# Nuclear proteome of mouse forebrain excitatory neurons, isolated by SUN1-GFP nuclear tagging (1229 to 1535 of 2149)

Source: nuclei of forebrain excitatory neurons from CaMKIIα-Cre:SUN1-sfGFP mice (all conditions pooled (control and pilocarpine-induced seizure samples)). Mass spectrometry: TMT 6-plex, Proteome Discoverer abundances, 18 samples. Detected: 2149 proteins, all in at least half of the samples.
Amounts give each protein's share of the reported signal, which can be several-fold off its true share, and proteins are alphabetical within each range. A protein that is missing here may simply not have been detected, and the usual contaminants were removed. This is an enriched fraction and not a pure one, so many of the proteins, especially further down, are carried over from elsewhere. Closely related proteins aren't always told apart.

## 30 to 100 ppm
Abhd12  usual location: endoplasmic reticulum and mitochondrion
Actr1a  usual location: cytoplasm and cytoskeleton
Actr1b  usual location: cytoplasm and cytoskeleton
Actr6
Add2  usual location: cytoplasm and cytoskeleton
Ago1  usual location: cytoplasm and p-body
Akap17b  usual location: nucleus
Anapc2
Atad2
Atp5f1b  usual location: mitochondrion
Atp5o
Atp6v0a1  usual location: cytoplasmic vesicle and clathrin-coated vesicle membrane
Atp6v0d1  usual location: membrane and lysosome
Atxn7l3  usual location: nucleus
Baiap2  usual location: cytoplasm and membrane
Baz2b  usual location: nucleus
Bend6  usual location: nucleus
Brwd3
C1qb  usual location: secreted and cell surface
C1qbp
C1ql3  usual location: secreted
Caap1
Cacnb4
Camkv  usual location: cell membrane and cytoplasmic vesicle membrane
Camta1  usual location: nucleus and cytoplasm
Capzb  usual location: cytoplasm and cytoskeleton
Ccdc71l
Ccnl2  usual location: nucleus and nucleoplasm
Ccnt2
Cdc23
Cdk10  usual location: cytoplasm and cytoskeleton
Celf4  usual location: nucleus and cytoplasm
Cenpa  usual location: nucleus and chromosome
Cic  usual location: nucleus
Cit  usual location: cytoplasm
Clasp1
Cpsf7  usual location: nucleus and cytoplasm
Cstf2t  usual location: nucleus
Ctif
Ctnnb1  usual location: cytoplasm and nucleus
Cwc25  usual location: nucleus
Cwc27  usual location: nucleus
Cxxc1
Cyp46a1  usual location: endoplasmic reticulum and microsome membrane
D8Ertd738e
Dbp
Ddost  usual location: endoplasmic reticulum
Ddx42  usual location: cytoplasm and nucleus
Dgat1  usual location: endoplasmic reticulum
Dgcr14
Dgkb  usual location: postsynaptic cell membrane and cell membrane
Dhrs4  usual location: peroxisome
Dhx37
Dhx57
Dimt1
Dis3  usual location: cytoplasm and nucleus
Dlg4  usual location: cell membrane and postsynaptic density
Dot1l
Dpf3  usual location: nucleus
Dpysl2  usual location: cytoplasm and cytosol
Dr1
Dus3l
Eef1b
Eef1g
Eef2  usual location: cytoplasm and nucleus
Egr3  usual location: nucleus
Ell  usual location: nucleus and cajal body
Eloa  usual location: nucleus
Emc10
Ercc1  usual location: nucleus
Esf1
Exoc4
Exosc1  usual location: nucleus and nucleolus
Farsa  usual location: cytoplasm
Farsb
fau
Fcf1  usual location: nucleus and nucleolus
Fmr1
Foxk2  usual location: nucleus and cytoplasm
Fxr1  usual location: cytoplasm and cytoplasmic ribonucleoprotein granule
Fxr2
Gapdh
Gm20939
Gnb1
Gnb2
Gpx1  usual location: cytoplasm and mitochondrion
Gpx4
Gria2  usual location: cell membrane and postsynaptic cell membrane
Grk6  usual location: membrane
Grwd1  usual location: nucleus and nucleolus
Gtf2h3  usual location: nucleus
Gtf2h4  usual location: nucleus
Habp4
Hadha  usual location: mitochondrion
Hadhb  usual location: mitochondrion and endoplasmic reticulum
Hapln1  usual location: secreted and extracellular space
Homer1  usual location: cytoplasm and postsynaptic density
Imp4  usual location: nucleus and nucleolus
Inip  usual location: nucleus
Ino80e
Ints11  usual location: nucleus and cytoplasm
Ints14  usual location: nucleus
Iqsec1
Iqsec2
Jun  usual location: nucleus
Kansl1
Kansl2  usual location: nucleus and mitochondrion
Kansl3  usual location: nucleus and mitochondrion
Kdm2b  usual location: nucleus and nucleolus
Khsrp  usual location: nucleus and cytoplasm
Kif5a  usual location: cytoplasm and perinuclear region
Kin  usual location: nucleus and cytoplasm
Klc2
Klhl7  usual location: nucleus and cytoplasm
Kmt5b  usual location: nucleus and chromosome
L3mbtl2
Lbr  usual location: nucleus and cytoplasm
Lemd2  usual location: nucleus and cytoplasm
Lin37
Lin54  usual location: nucleus
Llph  usual location: nucleus and nucleolus
Lsamp
Lsm11  usual location: nucleus
Macf1
Mad1l1  usual location: nucleus and chromosome
Map7
Mark1
Mark3  usual location: cell membrane and cell projection
Maz
Mbip  usual location: nucleus and cytoplasm
Mbtd1  usual location: nucleus and chromosome
Mdk
Med11  usual location: nucleus
Med21  usual location: nucleus
Med25  usual location: nucleus
Med26  usual location: nucleus
Med29  usual location: nucleus
Med30  usual location: nucleus
Med31  usual location: nucleus
Mef2c  usual location: nucleus and cytoplasm
Mef2d  usual location: nucleus
mKIAA0024
Mllt1
Mllt10  usual location: nucleus
Morc3  usual location: nucleus and nucleoplasm
Mpped1
Mrgbp  usual location: nucleus
Msi2  usual location: cytoplasm
Mtch2
Mtdh  usual location: endoplasmic reticulum and nucleus
Mtf2  usual location: nucleus
Myh10
Nabp2
Nelfa
Nkap  usual location: nucleus
Noc4l  usual location: nucleus and nucleolus
Nol4l
Nop9
Npat  usual location: nucleus
Nrde2  usual location: nucleus and nucleolus
Nsmce1
Ntm
Nucks1  usual location: nucleus and chromosome
Nudt21  usual location: nucleus and cytoplasm
Numb  usual location: cell membrane and endosome membrane
OTTMUSG00000017677
Pagr1a  usual location: nucleus
Papd5
Paxip1  usual location: nucleus and chromosome
Pcgf1  usual location: nucleus
Pcgf6  usual location: nucleus
Pcnp  usual location: nucleus
Phf8  usual location: nucleus and nucleolus
Pinx1  usual location: nucleus and nucleolus
Pip4k2c  usual location: endoplasmic reticulum and cytoplasm
Pnkp
Pnma2
Pno1  usual location: nucleus and nucleolus
Polr1d  usual location: nucleus and nucleolus
Polr2f  usual location: nucleus and nucleolus
Polr2i  usual location: nucleus and nucleolus
Ppan  usual location: nucleus and nucleolus
Ppib  usual location: endoplasmic reticulum and melanosome
Ppil3
Ppil4  usual location: nucleus
Ppp2ca  usual location: cytoplasm and nucleus
Prdm15  usual location: nucleus
Prkrip1  usual location: nucleus and nucleolus
Prox1  usual location: nucleus
Prr3
Prrc2a  usual location: cytoplasm and nucleus
Pspc1  usual location: nucleus and nucleolus
Pum1
Pum2  usual location: cytoplasm and cytoplasmic granule
Q3TQI7 (Splicing factor C9orf78 homolog)  usual location: nucleus and chromosome
Q3V455 (Nicotinamide-nucleotide adenylyltransferase)
Q922M7 (Ashwin)  usual location: nucleus
Rad23b  usual location: nucleus and cytoplasm
Rasal2
Rasgrf2  usual location: cytoplasm and cell membrane
Rbm12b2
Rcor2  usual location: nucleus
Rfwd2
Rfx1  usual location: nucleus
Rfx5  usual location: nucleus
Riox2  usual location: nucleus and nucleolus
Rnf40  usual location: nucleus
Rp9
Rpl37  usual location: cytoplasm
Rps26  usual location: cytoplasm and cytosol
Rps27  usual location: cytoplasm and nucleus
Rps28  usual location: cytoplasm and cytosol
Rps29  usual location: cytoplasm and cytosol
Rrp1  usual location: nucleus and nucleolus
Rrp36  usual location: nucleus and nucleolus
Rrp8
Rsbn1l
Rsrp1  usual location: nucleus
Satb1
Scaf8  usual location: nucleus
Scmh1  usual location: nucleus
Scrt1  usual location: nucleus
Scrt2  usual location: nucleus
Sde2  usual location: nucleus and cytoplasm
Sec61b  usual location: endoplasmic reticulum
Senp2  usual location: nucleus and nuclear pore complex
Setdb1
Sf1
Sfmbt1  usual location: nucleus
Sgf29  usual location: nucleus
Slc1a2  usual location: cell membrane
Slc25a22  usual location: mitochondrion
Slc39a7
Slx4ip
Snrnp35  usual location: nucleus
Snrnp48  usual location: nucleus
Sptb
Srp14  usual location: cytoplasm
Srrm3
Srrm4  usual location: nucleus
Stau1
Stx1b  usual location: membrane
Sugp1  usual location: nucleus
Supt20
Syf2  usual location: nucleus
Tada1  usual location: nucleus
Taf10  usual location: nucleus
Taf12
Taf7  usual location: nucleus
Tbp  usual location: nucleus
Tef  usual location: nucleus
Tfe3
Tmco1
Toe1  usual location: nucleus and nucleolus
Tpm1
Tpm3  usual location: cytoplasm and cytoskeleton
Trim35
Trim41  usual location: cytoplasm and nucleus
Trir
Trps1
Ubn2
Uqcrq  usual location: mitochondrion
Usp42
Usp50
Usp7
Utp14b
Utp3  usual location: nucleus and nucleolus
Vapb
Wapl  usual location: nucleus and chromosome
Wdr70
Wdr74  usual location: nucleus and nucleolus
Xrcc6
Ywhab  usual location: cytoplasm and melanosome
Ywhae  usual location: nucleus and cytoplasm
Zbtb4  usual location: nucleus and chromosome
Zc3h7b
Zcrb1  usual location: nucleus and nucleoplasm
Zfp202
Zfp329
Zfp37  usual location: nucleus
Zfp397
Zfp422
Zfp597
Zfp60  usual location: nucleus
Zfp612
Zfp691
Zfp738
Zfp9
Zfp941
Zfp948
Zfp956
Zmat3
Zmym5  usual location: nucleus
Znf106  usual location: nucleus and nucleolus
Znf207  usual location: nucleus and chromosome
Znf219  usual location: nucleus
Znf319  usual location: nucleus
Znf32  usual location: nucleus
Znf536  usual location: nucleus
Znf569  usual location: nucleus
Znf609  usual location: nucleus
Znf704  usual location: nucleus
Znf830  usual location: nucleus and chromosome
Znhit1
Zranb2  usual location: nucleus
Zrsr2
Zscan21  usual location: nucleus